RHTO_07779 – ADP-ribosylation factor, Rhodotorula toruloides

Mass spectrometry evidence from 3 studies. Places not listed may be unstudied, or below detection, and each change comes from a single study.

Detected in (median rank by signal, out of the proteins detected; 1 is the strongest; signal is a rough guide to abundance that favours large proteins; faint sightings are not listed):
* cultured cells — #1400 of 2800 (3 studies, 190 to 1600)

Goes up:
* xylose vs glucose as sole carbon source — Rhodotorula toruloides CBS 14 cells grown in batch bioreactor cultures under nitrogen limitation — 1.5-fold (n=3)

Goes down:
* 168 h late stationary phase vs 48 h exponential phase — Rhodotorula toruloides cells grown on xylose in batch bioreactors — 1.6-fold (n=3)